## Drosophila melanogaster Syn1 (IP02644p) [Q9VNY2]

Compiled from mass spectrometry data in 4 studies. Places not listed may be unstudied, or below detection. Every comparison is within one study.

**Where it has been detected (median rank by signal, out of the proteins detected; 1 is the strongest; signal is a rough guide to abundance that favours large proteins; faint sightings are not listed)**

- prepupa [#1600 of 6900 (1 study)]
- head [#2900 of 5800 (2 studies, 2700 to 3200)]

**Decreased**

- Drosophila S2R+ cells | Virilizer knockdown vs lacZ control knockdown | 2.7x (n=4)